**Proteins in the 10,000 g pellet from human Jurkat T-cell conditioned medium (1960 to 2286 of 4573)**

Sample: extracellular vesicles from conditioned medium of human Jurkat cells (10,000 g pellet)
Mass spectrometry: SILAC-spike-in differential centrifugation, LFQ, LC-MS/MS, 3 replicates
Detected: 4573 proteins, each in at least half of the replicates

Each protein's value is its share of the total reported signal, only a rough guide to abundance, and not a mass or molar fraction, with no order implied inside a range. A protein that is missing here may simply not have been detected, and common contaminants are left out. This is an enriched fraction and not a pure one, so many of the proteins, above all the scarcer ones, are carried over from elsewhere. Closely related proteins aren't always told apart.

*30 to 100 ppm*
AASDHPPT, L-aminoadipate-semialdehyde dehydrogenase-phosphopantetheinyl transferase  known location: cytoplasm and cytosol
ABCB10, ATP-binding cassette sub-family B member 10, mitochondrial  known location: mitochondrion
ABCD3, ATP-binding cassette sub-family D member 3  known location: peroxisome
ABHD10, Palmitoyl-protein thioesterase ABHD10, mitochondrial  known location: mitochondrion
ACAA1, 3-ketoacyl-CoA thiolase, peroxisomal  known location: peroxisome
ADK, Adenosine kinase  known location: nucleus and cytoplasm
AGFG1, Arf-GAP domain and FG repeat-containing protein 1  known location: nucleus and cytoplasmic vesicle
AGO2, Protein argonaute-2  known location: cytoplasm and p-body
AHCYL2, Adenosylhomocysteinase 3  known location: cytoplasm and microsome
AK6, Adenylate kinase isoenzyme 6  known location: cytoplasm and nucleus
AMPD2, AMP deaminase 2
ANAPC7, Anaphase-promoting complex subunit 7  known location: cytoplasm and cytoskeleton
ANKHD1, Ankyrin repeat and KH domain-containing protein 1  known location: cytoplasm
API5, Apoptosis inhibitor 5  known location: nucleus and cytoplasm
APMAP, Adipocyte plasma membrane-associated protein  known location: membrane
ARAF, Serine/threonine-protein kinase A-Raf
ARFGAP2, ADP-ribosylation factor GTPase-activating protein 2  known location: cytoplasm and Golgi
ARHGAP25, Rho GTPase-activating protein 25
ARHGEF39, Rho guanine nucleotide exchange factor 39  known location: cell membrane
ARID1A, AT-rich interactive domain-containing protein 1A  known location: nucleus
ARID5B, AT-rich interactive domain-containing protein 5B  known location: nucleus
ARL13B, ADP-ribosylation factor-like protein 13B  known location: cell projection and cilium membrane
ARL8B, ADP-ribosylation factor-like protein 8B  known location: late endosome membrane and lysosome
ATP13A3, Polyamine-transporting ATPase 13A3  known location: recycling endosome membrane and early endosome membrane
ATP2C1, Calcium-transporting ATPase type 2C member 1  known location: Golgi
ATP5F1D, ATP synthase F(1) complex subunit delta, mitochondrial  known location: mitochondrion
ATP6V1D, V-type proton ATPase subunit D  known location: membrane and cytoplasmic vesicle
AURKA, Aurora kinase A  known location: cytoplasm and cytoskeleton
AZI2, 5-azacytidine-induced protein 2  known location: cytoplasm
BAHCC1, BAH and coiled-coil domain-containing protein 1
BRAF, Serine/threonine-protein kinase B-raf  known location: nucleus and cytoplasm
BRIX1, Ribosome biogenesis protein BRX1 homolog  known location: nucleus and nucleolus
BTF3L4, Transcription factor BTF3 homolog 4
BUB1B, Mitotic checkpoint serine/threonine-protein kinase BUB1 beta  known location: cytoplasm and nucleus
CBFB, Core-binding factor subunit beta  known location: nucleus
CBX5, Chromobox protein homolog 5  known location: nucleus and chromosome
CCDC22, Coiled-coil domain-containing protein 22  known location: endosome and cytoplasm
CCDC25, Coiled-coil domain-containing protein 25  known location: cell membrane and endomembrane system
CCM2, Cerebral cavernous malformations 2 protein  known location: cytoplasm
CCZ1/CCZ1B, Vacuolar fusion protein CCZ1 homolog  known location: lysosome
CD109, CD109 antigen  known location: cell membrane
CD1D, Antigen-presenting glycoprotein CD1d  known location: cell membrane and basolateral cell membrane
CD46, Membrane cofactor protein  known location: cytoplasmic vesicle and secretory vesicle
CD9, CD9 antigen  known location: cell membrane and membrane
CDC123, Translation initiation factor eIF2 assembly protein  known location: cytoplasm
CDC27, Cell division cycle protein 27 homolog  known location: nucleus and cytoplasm
CDC5L, Cell division cycle 5-like protein  known location: nucleus and cytoplasm
CDC73, Parafibromin  known location: nucleus
CDK5RAP3, CDK5 regulatory subunit-associated protein 3  known location: endoplasmic reticulum and cytoplasm
CELF2, CUGBP Elav-like family member 2  known location: nucleus and cytoplasm
CEP97, Centrosomal protein of 97 kDa  known location: cytoplasm and cytoskeleton
CHD1L, Chromodomain-helicase-DNA-binding protein 1-like  known location: nucleus and chromosome
CISD1, CDGSH iron-sulfur domain-containing protein 1  known location: mitochondrion
CKS2, Cyclin-dependent kinases regulatory subunit 2
CLTB, Clathrin light chain B  known location: cytoplasmic vesicle membrane and membrane
CNNM4, Metal transporter CNNM4  known location: cell membrane
CNOT9, CCR4-NOT transcription complex subunit 9  known location: nucleus and cytoplasm
CNPY3, Protein canopy homolog 3  known location: endoplasmic reticulum
COPG2, Coatomer subunit gamma-2  known location: cytoplasm and cytosol
COX5A, Cytochrome c oxidase subunit 5A, mitochondrial  known location: mitochondrion
COX5B, Cytochrome c oxidase subunit 5B, mitochondrial  known location: mitochondrion
CSTF2, Cleavage stimulation factor subunit 2  known location: nucleus
CTSG, Cathepsin G  known location: cell membrane and cytoplasmic granule
CWF19L1, CWF19-like protein 1
CXADR, Coxsackievirus and adenovirus receptor  known location: cell membrane and basolateral cell membrane
DAD1, Dolichyl-diphosphooligosaccharide--protein glycosyltransferase subunit DAD1  known location: endoplasmic reticulum
DCTD, Deoxycytidylate deaminase
DCUN1D1, DCN1-like protein 1  known location: nucleus and cytoplasm
DERA, Deoxyribose-phosphate aldolase  known location: cytoplasm and cytoplasmic granule
DHX36, ATP-dependent DNA/RNA helicase DHX36  known location: nucleus and cytoplasm
DIP2A, Disco-interacting protein 2 homolog A  known location: cell membrane and mitochondrion
DLGAP4, Disks large-associated protein 4  known location: membrane
DNAAF5, Dynein axonemal assembly factor 5  known location: cytoplasm and dynein axonemal particle
DNAJB6, DnaJ homolog subfamily B member 6  known location: cytoplasm and perinuclear region
DNPH1, 5-hydroxymethyl-dUMP N-hydrolase  known location: cytoplasm and nucleus
DOCK5, Dedicator of cytokinesis protein 5  known location: cytoplasm and cell membrane
DYNLL1, Dynein light chain 1, cytoplasmic  known location: cytoplasm and cytoskeleton
DYRK1A, Dual specificity tyrosine-phosphorylation-regulated kinase 1A  known location: nucleus
EBNA1BP2, Probable rRNA-processing protein EBP2  known location: nucleus and nucleolus
EIF1, Eukaryotic translation initiation factor 1  known location: cytoplasm
EIF2B5, Translation initiation factor eIF2B subunit epsilon  known location: cytoplasm and cytosol
EIF2D, Eukaryotic translation initiation factor 2D  known location: cytoplasm
EIF3J, Eukaryotic translation initiation factor 3 subunit J  known location: cytoplasm
ELP3, Elongator complex protein 3  known location: cytoplasm and nucleus
ENAH, Protein enabled homolog  known location: cytoplasm and cytoskeleton
ENOPH1, Enolase-phosphatase E1  known location: cytoplasm and nucleus
EPHB2, Ephrin type-B receptor 2  known location: cell membrane and cell projection
EPHX1, Epoxide hydrolase 1  known location: microsome membrane and endoplasmic reticulum
EPS15, Epidermal growth factor receptor substrate 15  known location: cytoplasm and cell membrane
ERAP1, Endoplasmic reticulum aminopeptidase 1  known location: endoplasmic reticulum
ERI1, 3'-5' exoribonuclease 1  known location: cytoplasm and nucleus
ERLIN2, Erlin-2  known location: endoplasmic reticulum
ERO1A, ERO1-like protein alpha  known location: endoplasmic reticulum and Golgi
ERVH48-1, Suppressyn  known location: secreted
EXOC6B, Exocyst complex component 6B
EXOSC4, Exosome complex component RRP41  known location: cytoplasm and nucleus
FAHD2A, Oxaloacetate tautomerase FAHD2A, mitochondrial  known location: mitochondrion
FBXO22, F-box only protein 22  known location: cytoplasm and nucleus
FGD3, FYVE, RhoGEF and PH domain-containing protein 3  known location: cytoplasm and cytoskeleton
FHOD1, FH1/FH2 domain-containing protein 1  known location: cytoplasm and cytoskeleton
FKBP8, Peptidyl-prolyl cis-trans isomerase FKBP8  known location: mitochondrion
FMNL2, Formin-like protein 2  known location: cytoplasm
FNBP1L, Formin-binding protein 1-like  known location: cytoplasm and cytoskeleton
FRS2, Fibroblast growth factor receptor substrate 2  known location: endomembrane system
FUS, RNA-binding protein FUS  known location: nucleus
GCLM, Glutamate--cysteine ligase regulatory subunit
GLMN, Glomulin
GLRX, Glutaredoxin-1  known location: cytoplasm
GMPPA, Mannose-1-phosphate guanylyltransferase regulatory subunit alpha  known location: cytoplasm
GMPPB, Mannose-1-phosphate guanylyltransferase catalytic subunit beta  known location: cytoplasm
GNG10/DNAJC25, Guanine nucleotide-binding protein G(I)/G(S)/G(O) subunit gamma-10  known location: cell membrane
GNPNAT1, Glucosamine 6-phosphate N-acetyltransferase  known location: Golgi and endosome membrane
GOLGA3, Golgin subfamily A member 3  known location: cytoplasm and Golgi
GOLGB1, Golgin subfamily B member 1  known location: Golgi
GPA33, Cell surface A33 antigen  known location: membrane
GRHPR, Glyoxylate reductase/hydroxypyruvate reductase
GRIPAP1, GRIP1-associated protein 1  known location: early endosome membrane and recycling endosome membrane
GRSF1, G-rich sequence factor 1  known location: mitochondrion and cytoplasm
GTF3C3, General transcription factor 3C polypeptide 3  known location: nucleus
GTF3C5, General transcription factor 3C polypeptide 5  known location: nucleus
HEBP1, Heme-binding protein 1  known location: cytoplasm
HECTD1, E3 ubiquitin-protein ligase HECTD1
HMOX2, Heme oxygenase 2  known location: microsome membrane and endoplasmic reticulum
HSD17B12, Very-long-chain 3-oxoacyl-CoA reductase  known location: endoplasmic reticulum
IKBKB, Inhibitor of nuclear factor kappa-B kinase subunit beta  known location: cytoplasm and nucleus
ILKAP, Integrin-linked kinase-associated serine/threonine phosphatase 2C  known location: cytoplasm
INO80D, INO80 complex subunit D  known location: nucleus
IPO8, Importin-8  known location: cytoplasm and nucleus
ITGB1BP1, Integrin beta-1-binding protein 1  known location: nucleus and cytoplasm
ITPA, Inosine triphosphate pyrophosphatase  known location: cytoplasm
KIF21B, Kinesin-like protein KIF21B  known location: cytoplasm and cytoskeleton
KNTC1, Kinetochore-associated protein 1  known location: cytoplasm and nucleus
L3MBTL3, Lethal(3)malignant brain tumor-like protein 3  known location: nucleus
LAMP2, Lysosome-associated membrane glycoprotein 2  known location: lysosome and endosome membrane
LAMTOR5, Ragulator complex protein LAMTOR5  known location: lysosome and cytoplasm
LETM1, Mitochondrial proton/calcium exchanger protein  known location: mitochondrion
LIMS1, LIM and senescent cell antigen-like-containing domain protein 1  known location: cell junction and focal adhesion
LRRC8A, Volume-regulated anion channel subunit LRRC8A  known location: cell membrane and lysosome
LSM14A, Protein LSM14 homolog A  known location: cytoplasm and p-body
LSM2, U6 snRNA-associated Sm-like protein LSm2  known location: nucleus
LY9, T-lymphocyte surface antigen Ly-9  known location: membrane and cell membrane
LYAR, Cell growth-regulating nucleolar protein  known location: nucleus and nucleolus
LYPLA1, Acyl-protein thioesterase 1  known location: cytoplasm and cell membrane
MAP2K4, Dual specificity mitogen-activated protein kinase kinase 4  known location: cytoplasm and nucleus
MBNL1, Muscleblind-like protein 1  known location: nucleus and cytoplasm
MDN1, Midasin  known location: nucleus and nucleolus
MEAK7, MTOR-associated protein MEAK7  known location: membrane and cytoplasm
METAP2, Methionine aminopeptidase 2  known location: cytoplasm
METTL26, Methyltransferase-like 26
MGMT, Methylated-DNA--protein-cysteine methyltransferase  known location: nucleus
MIEN1, Migration and invasion enhancer 1  known location: cytoplasm and cytosol
MINK1, Misshapen-like kinase 1  known location: cytoplasm and postsynaptic density
MKI67, Proliferation marker protein Ki-67  known location: chromosome and nucleus
MLKL, Mixed lineage kinase domain-like protein  known location: cytoplasm and cell membrane
MOB3A, MOB kinase activator 3A
MPP7, MAGUK p55 subfamily member 7  known location: membrane and lateral cell membrane
MTHFD1L, Monofunctional C1-tetrahydrofolate synthase, mitochondrial  known location: mitochondrion
MTMR1, Phosphatidylinositol-3-phosphate phosphatase MTMR1  known location: cell membrane and cytoplasm
MTMR6, Phosphatidylinositol-3,5-bisphosphate 3-phosphatase MTMR6  known location: cytoplasm and endoplasmic reticulum
MTR, Methionine synthase  known location: cytoplasm
NAA50, N-alpha-acetyltransferase 50  known location: cytoplasm and nucleus
NCK2, Cytoplasmic protein NCK2  known location: cytoplasm and endoplasmic reticulum
NCLN, BOS complex subunit NCLN  known location: endoplasmic reticulum
NDUFS1, NADH-ubiquinone oxidoreductase 75 kDa subunit, mitochondrial  known location: mitochondrion
NECAP2, Adaptin ear-binding coat-associated protein 2  known location: cytoplasmic vesicle and clathrin-coated vesicle membrane
NEDD1, Protein NEDD1  known location: cytoplasm and cytoskeleton
NEDD4, E3 ubiquitin-protein ligase NEDD4  known location: cytoplasm and nucleus
NEO1, Neogenin  known location: cell membrane
NGLY1, Peptide-N(4)-(N-acetyl-beta-glucosaminyl)asparagine amidase  known location: cytoplasm
NHLRC2, NHL repeat-containing protein 2  known location: cytoplasm and cytosol
NIP7, 60S ribosome subunit biogenesis protein NIP7 homolog  known location: nucleus and nucleolus
NOL11, Nucleolar protein 11  known location: nucleus and nucleolus
NT5C2, Cytosolic purine 5'-nucleotidase  known location: cytoplasm and cytosol
NUP160, Nuclear pore complex protein Nup160  known location: nucleus and nuclear pore complex
NUP43, Nucleoporin Nup43  known location: chromosome and centromere
OAS2, 2'-5'-oligoadenylate synthase 2  known location: cytoplasm and perinuclear region
OCC1, Overexpressed in colon carcinoma 1 protein
OPA1, Dynamin-like GTPase OPA1, mitochondrial  known location: mitochondrion
OSGEP, tRNA N6-adenosine threonylcarbamoyltransferase  known location: cytoplasm and nucleus
OTULIN, Ubiquitin thioesterase otulin  known location: cytoplasm
P2RY8, S-geranylgeranyl-glutathione receptor P2RY8  known location: cell membrane
PAAF1, Proteasomal ATPase-associated factor 1
PARD3, Partitioning defective 3 homolog  known location: cytoplasm and endomembrane system
PARN, Poly(A)-specific ribonuclease PARN  known location: nucleus and cytoplasm
PCNP, PEST proteolytic signal-containing nuclear protein  known location: nucleus
PDLIM2, PDZ and LIM domain protein 2  known location: cytoplasm and nucleus
PES1, Pescadillo homolog  known location: nucleus and nucleolus
PGAM5, Serine/threonine-protein phosphatase PGAM5, mitochondrial  known location: mitochondrion
PGGT1B, Geranylgeranyl transferase type-1 subunit beta
PHACTR4, Phosphatase and actin regulator 4  known location: cytoplasm and cell projection
PHF5A, PHD finger-like domain-containing protein 5A  known location: nucleus
PI4K2A, Phosphatidylinositol 4-kinase type 2-alpha  known location: Golgi and membrane raft
PIK3R4, Phosphoinositide 3-kinase regulatory subunit 4  known location: late endosome and cytoplasmic vesicle
PLCB1, 1-phosphatidylinositol 4,5-bisphosphate phosphodiesterase beta-1  known location: nucleus and cytoplasm
PLEKHA1, Pleckstrin homology domain-containing family A member 1  known location: cytoplasm and cell membrane
PLEKHA2, Pleckstrin homology domain-containing family A member 2  known location: cytoplasm and cell membrane
PLSCR3, Phospholipid scramblase 3  known location: mitochondrion and nucleus
PNPT1, Polyribonucleotide nucleotidyltransferase 1, mitochondrial  known location: cytoplasm and mitochondrion
POLE3, DNA polymerase epsilon subunit 3  known location: nucleus
POLR1C, DNA-directed RNA polymerases I and III subunit RPAC1  known location: nucleus and nucleolus
PPIH, Peptidyl-prolyl cis-trans isomerase H  known location: nucleus and cytoplasm
PPIL3, Peptidyl-prolyl cis-trans isomerase-like 3
PPIP5K2, Inositol hexakisphosphate and diphosphoinositol-pentakisphosphate kinase 2  known location: cytoplasm and cytosol
PPM1B, Protein phosphatase 1B  known location: cytoplasm and cytosol
PPM1F, Protein phosphatase 1F
PPM1H, Protein phosphatase 1H  known location: nucleus and cytoplasm
PPP3CB, Serine/threonine-protein phosphatase 2B catalytic subunit beta isoform  known location: cytoplasm
PPP3R1, Calcineurin subunit B type 1  known location: cytoplasm and cytosol
PPP4R3A, Serine/threonine-protein phosphatase 4 regulatory subunit 3A  known location: cytoplasm and cytoskeleton
PRDX4, Peroxiredoxin-4  known location: cytoplasm and endoplasmic reticulum
PREB, Guanine nucleotide-exchange factor SEC12  known location: endoplasmic reticulum and nucleus
PRKAB1, 5'-AMP-activated protein kinase subunit beta-1
PRPF31, U4/U6 small nuclear ribonucleoprotein Prp31  known location: nucleus and cajal body
PRPF4, U4/U6 small nuclear ribonucleoprotein Prp4  known location: nucleus
PRRC2C, Protein PRRC2C  known location: cytoplasm and stress granule
PSMF1, Proteasome inhibitor PI31 subunit  known location: cytoplasm and endoplasmic reticulum
PSPC1, Paraspeckle component 1  known location: nucleus and nucleolus
PWP1, Periodic tryptophan protein 1 homolog  known location: nucleus and nucleolus
PYCR3, Pyrroline-5-carboxylate reductase 3  known location: cytoplasm
QTRT1, Queuine tRNA-ribosyltransferase catalytic subunit 1  known location: cytoplasm and mitochondrion
RABGAP1L, Rab GTPase-activating protein 1-like  known location: cytoplasmic vesicle and early endosome
RALB, Ras-related protein Ral-B  known location: cell membrane and midbody
RANBP3, Ran-binding protein 3  known location: cytoplasm and nucleus
RAP2A, Ras-related protein Rap-2a  known location: midbody and cell projection
RAPGEF6, Rap guanine nucleotide exchange factor 6  known location: cytoplasm and cell membrane
RBM3, RNA-binding protein 3  known location: nucleus and cytoplasm
RHEB, GTP-binding protein Rheb  known location: endomembrane system and lysosome
RICTOR, Rapamycin-insensitive companion of mTOR  known location: cell membrane and endoplasmic reticulum
RIMOC1, RAB7A-interacting MON1-CCZ1 complex subunit 1  known location: cytoplasm and cytosol
RNASEH2C, Ribonuclease H2 subunit C  known location: nucleus
RPA3, Replication protein A 14 kDa subunit  known location: nucleus
RPE, Ribulose-phosphate 3-epimerase
RPS6KA3, Ribosomal protein S6 kinase alpha-3  known location: nucleus and cytoplasm
RRAGA/RRAGB, Ras-related GTP-binding protein A  known location: cytoplasm and nucleus
RRAGC, Ras-related GTP-binding protein C  known location: cytoplasm and nucleus
RRAS, Ras-related protein R-Ras  known location: cell membrane
RRP12, RRP12-like protein  known location: nucleus and nucleolus
RUNX1, Runt-related transcription factor 1  known location: nucleus
SART3, Spliceosome associated factor 3, U4/U6 recycling protein  known location: nucleus and nucleoplasm
SCAMP2, Secretory carrier-associated membrane protein 2  known location: Golgi and recycling endosome membrane
SCYL1, N-terminal kinase-like protein  known location: cytoplasm and cytoskeleton
SEC23A, Protein transport protein Sec23A  known location: cytoplasmic vesicle and copii-coated vesicle membrane
SEC61B, Protein transport protein Sec61 subunit beta  known location: endoplasmic reticulum
SEH1L, Nucleoporin SEH1  known location: chromosome and centromere
SEMA4D, Semaphorin-4D  known location: cell membrane
SERINC1, Serine incorporator 1  known location: endoplasmic reticulum
SETD3, Actin-histidine N-methyltransferase  known location: cytoplasm and nucleus
SF3B5, Splicing factor 3B subunit 5  known location: nucleus
SIRPG, Signal-regulatory protein gamma  known location: membrane
SLC16A10, Monocarboxylate transporter 10  known location: cell membrane and basolateral cell membrane
SLC16A3, Monocarboxylate transporter 4  known location: cell membrane and basolateral cell membrane
SLC19A1, Reduced folate transporter  known location: cell membrane and apical cell membrane
SLC25A1, Tricarboxylate transport protein, mitochondrial  known location: mitochondrion
SLC25A11, Mitochondrial 2-oxoglutarate/malate carrier protein  known location: mitochondrion
SLC26A6, Solute carrier family 26 member 6  known location: cell membrane and apical cell membrane
SLC30A1, Proton-coupled zinc antiporter SLC30A1  known location: cell membrane and basolateral cell membrane
SLC39A6, Zinc transporter ZIP6  known location: cell membrane and cell projection
SLC43A1, Large neutral amino acids transporter small subunit 3  known location: cell membrane and apical cell membrane
SLC4A4, Electrogenic sodium bicarbonate cotransporter 1  known location: basolateral cell membrane and cell membrane
SLCO3A1, Solute carrier organic anion transporter family member 3A1  known location: basolateral cell membrane and apical cell membrane
SMARCD2, SWI/SNF-related matrix-associated actin-dependent regulator of chromatin subfamily D member 2  known location: nucleus
SNF8, Vacuolar-sorting protein SNF8  known location: cytoplasm and endosome membrane
SNRPD1, Small nuclear ribonucleoprotein Sm D1  known location: cytoplasm and cytosol
SNW1, SNW domain-containing protein 1  known location: nucleus
SNX27, Sorting nexin-27  known location: early endosome membrane and cytoplasm
SPAG7, Sperm-associated antigen 7  known location: nucleus
SPC24, Kinetochore protein Spc24  known location: nucleus and chromosome
SPCS2, Signal peptidase complex subunit 2  known location: endoplasmic reticulum
SPTBN2, Spectrin beta chain, non-erythrocytic 2  known location: cytoplasm and cytoskeleton
SRRM1, Serine/arginine repetitive matrix protein 1  known location: nucleus
SRSF11, Serine/arginine-rich splicing factor 11  known location: nucleus
SSR1, Translocon-associated protein subunit alpha  known location: endoplasmic reticulum
STAT5B, Signal transducer and activator of transcription 5B  known location: cytoplasm and nucleus
STAT6, Signal transducer and activator of transcription 6  known location: cytoplasm and nucleus
STK38, Serine/threonine-protein kinase 38  known location: nucleus and cytoplasm
STT3B, Dolichyl-diphosphooligosaccharide--protein glycosyltransferase subunit STT3B  known location: endoplasmic reticulum
STX12, Syntaxin-12  known location: endosome membrane and Golgi
STX2, Syntaxin-2  known location: membrane
STX3, Syntaxin-3  known location: apical cell membrane and nucleus
TAB1, TGF-beta-activated kinase 1 and MAP3K7-binding protein 1  known location: cytoplasm and cytosol
TANC1, Protein TANC1  known location: postsynaptic density
TESC, Calcineurin B homologous protein 3  known location: nucleus and cytoplasm
TFAM, Transcription factor A, mitochondrial  known location: mitochondrion
THUMPD1, THUMP domain-containing protein 1
TK1, Thymidine kinase, cytosolic  known location: cytoplasm
TKFC, Triokinase/FMN cyclase
TLE3, Transducin-like enhancer protein 3  known location: nucleus
TMC6, Transmembrane channel-like protein 6  known location: endoplasmic reticulum and Golgi
TOLLIP, Toll-interacting protein  known location: cytoplasm and endosome
TOMM70, Mitochondrial import receptor subunit TOM70  known location: mitochondrion
TOP2B, DNA topoisomerase 2-beta  known location: nucleus and nucleolus
TPX2, Targeting protein for Xklp2  known location: nucleus and cytoplasm
TRA/TRAC, M1-specific T cell receptor alpha chain  known location: cell membrane
TRAF7, E3 ubiquitin-protein ligase TRAF7  known location: cytoplasmic vesicle and cytoplasm
TRAP1, Heat shock protein 75 kDa, mitochondrial  known location: mitochondrion
TRAPPC4, Trafficking protein particle complex subunit 4  known location: postsynaptic cell membrane and Golgi
TRAPPC9, Trafficking protein particle complex subunit 9  known location: Golgi and endoplasmic reticulum
TRIP12, E3 ubiquitin-protein ligase TRIP12  known location: nucleus and nucleoplasm
TRPV2, Transient receptor potential cation channel subfamily V member 2  known location: cell membrane and cytoplasm
TSPAN14, Tetraspanin-14  known location: cell membrane
TWF1, Twinfilin-1  known location: cytoplasm and cytoskeleton
TXLNA, Alpha-taxilin
UACA, Uveal autoantigen with coiled-coil domains and ankyrin repeats  known location: nucleus and cytoplasm
UBASH3B, Ubiquitin-associated and SH3 domain-containing protein B  known location: cytoplasm and nucleus
UBE2G1, Ubiquitin-conjugating enzyme E2 G1
UBE2K, Ubiquitin-conjugating enzyme E2 K  known location: cytoplasm
UBL5, Ubiquitin-like protein 5  known location: cytoplasm and nucleus
UBLCP1, Ubiquitin-like domain-containing CTD phosphatase 1  known location: nucleus
UBQLN2, Ubiquilin-2  known location: cytoplasm and nucleus
UBR5, E3 ubiquitin-protein ligase UBR5  known location: nucleus and cytoplasm
UBR7, Putative E3 ubiquitin-protein ligase UBR7
UBTF, Nucleolar transcription factor 1  known location: nucleus and nucleolus
UBXN6, UBX domain-containing protein 6  known location: cytoplasm and cytosol
UFD1, Ubiquitin recognition factor in ER-associated degradation protein 1  known location: nucleus and cytoplasm
UNK, RING finger protein unkempt homolog  known location: cytoplasm
USP4, Ubiquitin carboxyl-terminal hydrolase 4  known location: cytoplasm and nucleus
VPS16, Vacuolar protein sorting-associated protein 16 homolog  known location: late endosome membrane and lysosome
VPS18, Vacuolar protein sorting-associated protein 18 homolog  known location: late endosome membrane and lysosome
VPS52, Vacuolar protein sorting-associated protein 52 homolog  known location: Golgi and endosome membrane
VPS53, Vacuolar protein sorting-associated protein 53 homolog  known location: Golgi and endosome membrane
WDHD1, WD repeat and HMG-box DNA-binding protein 1  known location: nucleus and nucleoplasm
WDR70, WD repeat-containing protein 70
XAB2, Pre-mRNA-splicing factor SYF1  known location: nucleus
ZC3H11A, Zinc finger CCCH domain-containing protein 11A  known location: nucleus
ZDHHC20, Palmitoyltransferase ZDHHC20  known location: Golgi and cell membrane
ZNF207, BUB3-interacting and GLEBS motif-containing protein ZNF207  known location: nucleus and chromosome
ZW10, Centromere/kinetochore protein zw10 homolog  known location: cytoplasm and endoplasmic reticulum